== Proteins co-purifying with FLAG-tagged Dicer versus empty vector in human cultured cells (control siRNA) ==

Human cultured cells carrying either FLAG-tagged Dicer or an empty vector were treated with a non-targeting control siRNA. Proteins were then captured on anti-FLAG beads, separated by gel and identified by mass spectrometry. Dicer is the RNase III enzyme that cuts double-stranded RNA and pre-microRNAs into small RNAs. The study also proposes a separate role for Dicer in helping cells sense their own double-stranded RNA.

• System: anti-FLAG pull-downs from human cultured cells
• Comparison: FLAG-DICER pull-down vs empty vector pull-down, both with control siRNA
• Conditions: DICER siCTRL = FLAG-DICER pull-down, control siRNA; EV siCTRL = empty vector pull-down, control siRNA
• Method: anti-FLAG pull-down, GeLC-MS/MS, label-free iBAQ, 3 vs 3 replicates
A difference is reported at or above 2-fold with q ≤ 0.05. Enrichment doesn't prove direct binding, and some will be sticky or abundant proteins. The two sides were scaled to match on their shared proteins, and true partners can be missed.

Of 149 proteins compared, 92 were enriched.

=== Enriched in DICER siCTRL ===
gene	protein	factor	replicates_agreeing
DICER1	Endoribonuclease Dicer	270×	3/3
HSPA1A/HSPA1B	Heat shock 70 kDa protein 1A	45×	3/3
RPL7	Large ribosomal subunit protein uL30	23×	3/3
HSPA8	Heat shock cognate 71 kDa protein	20×	3/3
RPL27	Large ribosomal subunit protein eL27	14×	3/3
RPS27A/UBC/UBB/…	Ubiquitin-ribosomal protein eS31 fusion protein	13×	3/3
RPS18	Small ribosomal subunit protein uS13	13×	3/3
TUBB4B/TUBB4A	Tubulin beta-4B chain	13×	3/3
RPS3	Small ribosomal subunit protein uS3	12×	3/3
TUBA1B/TUBA4A	Tubulin alpha-1B chain	8.2×	3/3
TUBB	Tubulin beta chain	6.7×	3/3
RPL14	Large ribosomal subunit protein eL14	3.4×	3/3

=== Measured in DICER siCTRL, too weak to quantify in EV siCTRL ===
symbol	protein	replicates_detected
RPS25	Small ribosomal subunit protein eS25	3/3
RPL24	Large ribosomal subunit protein eL24	3/3
LSM12	Protein LSM12	3/3
GNL2	Nucleolar GTP-binding protein 2	3/3
RPL7A	Large ribosomal subunit protein eL8	3/3
RPL10A	Large ribosomal subunit protein uL1	3/3
RPS26/RPS26P11	Small ribosomal subunit protein eS26	3/3
RPL34	Large ribosomal subunit protein eL34	3/3
RPL15	Large ribosomal subunit protein eL15	3/3
RPL31	Large ribosomal subunit protein eL31	3/3
RPL18	Large ribosomal subunit protein eL18	3/3
TARBP2	RISC-loading complex subunit TARBP2	3/3
RPL26/RPL26L1	Large ribosomal subunit protein uL24	3/3
RPS5	Small ribosomal subunit protein uS7	3/3
RPS15A	Small ribosomal subunit protein uS8	3/3
RPS27	Small ribosomal subunit protein eS27	3/3
RPS7	Small ribosomal subunit protein eS7	3/3
RPL19	Large ribosomal subunit protein eL19	3/3
RPL23A	Large ribosomal subunit protein uL23	3/3
RPL36AL/RPL36A	Ribosomal protein eL42-like	3/3
RPL13A	Large ribosomal subunit protein uL13	3/3
BAG2	BAG family molecular chaperone regulator 2	3/3
RPL28	Large ribosomal subunit protein eL28	3/3
RPS24	Small ribosomal subunit protein eS24	3/3
RPL9	Large ribosomal subunit protein uL6	3/3
RPS15	Small ribosomal subunit protein uS19	3/3
RPL35	Large ribosomal subunit protein uL29	3/3
RPL38	Large ribosomal subunit protein eL38	3/3
RPL37A	Large ribosomal subunit protein eL43	3/3
RPS6	Small ribosomal subunit protein eS6	3/3
POLRMT	DNA-directed RNA polymerase, mitochondrial	3/3
PRKRA	Interferon-inducible double-stranded RNA-dependent protein kinase activator A	3/3
RPS2	Small ribosomal subunit protein uS5	3/3
RPS17	Small ribosomal subunit protein eS17	3/3
MRPS17	Small ribosomal subunit protein uS17m	3/3
RPL10	Large ribosomal subunit protein uL16	3/3
RPL36	Large ribosomal subunit protein eL36	3/3
SLC25A11	Mitochondrial 2-oxoglutarate/malate carrier protein	3/3
RPL6	Large ribosomal subunit protein eL6	3/3
MRPS25	Small ribosomal subunit protein mS25	3/3
MTFR1	Mitochondrial fission regulator 1	3/3
SLC25A6/SLC25A4	ADP/ATP translocase 3	3/3
MRPL17	Large ribosomal subunit protein bL17m	3/3
RPL21	Large ribosomal subunit protein eL21	3/3
RPS29	Small ribosomal subunit protein uS14	3/3
AGO1	Protein argonaute-1	3/3
MRPS27	Small ribosomal subunit protein mS27	3/3
MRPS22	Small ribosomal subunit protein mS22	3/3
RPS28	Small ribosomal subunit protein eS28	3/3
RPS12	Small ribosomal subunit protein eS12	3/3
RPL35A	Large ribosomal subunit protein eL33	3/3
STAU1	Double-stranded RNA-binding protein Staufen homolog 1	3/3
MRPS16	Small ribosomal subunit protein bS16m	3/3
AGO2	Protein argonaute-2	3/3
DNAJA1	DnaJ homolog subfamily A member 1	3/3
FBL	rRNA 2'-O-methyltransferase fibrillarin	3/3
MTFR2	Mitochondrial fission regulator 2	3/3
MRPS6	Small ribosomal subunit protein bS6m	3/3
MRPL41	Large ribosomal subunit protein mL41	3/3
MRPS26	Small ribosomal subunit protein mS26	3/3
PRPF31	U4/U6 small nuclear ribonucleoprotein Prp31	3/3
CCT3	T-complex protein 1 subunit gamma	3/3
CFAP410	Cilia- and flagella-associated protein 410	3/3
RUVBL2	RuvB-like 2	3/3
MRPS34	Small ribosomal subunit protein mS34	3/3
MRPL23	Large ribosomal subunit protein uL23m	3/3
G3BP2	Ras GTPase-activating protein-binding protein 2	3/3
HACD3	Very-long-chain (3R)-3-hydroxyacyl-CoA dehydratase 3	3/3
TUBA1A/TUBA3D/TUBA3C	Tubulin alpha-1A chain	3/3
RCN2	Reticulocalbin-2	3/3
MAP7	Ensconsin	3/3
CCT6A	T-complex protein 1 subunit zeta	3/3
AURKA	Aurora kinase A	3/3
RPLP2	Large ribosomal subunit protein P2	3/3
RUVBL1	RuvB-like 1	3/3
SCO2	Protein SCO2 homolog, mitochondrial	3/3
CCT4	T-complex protein 1 subunit delta	3/3
DNAJA3	DnaJ homolog subfamily A member 3, mitochondrial	3/3
SLC25A3	Solute carrier family 25 member 3	3/3
TCP1	T-complex protein 1 subunit alpha	3/3

TARBP2, the established partner of Dicer in small-RNA processing, was detected only with the tagged bait. This supports the specificity of the capture. Many ribosomal proteins, HSP70-family chaperones and tubulins are also enriched; such proteins often stick to affinity beads, so their enrichment here does not by itself prove a direct interaction.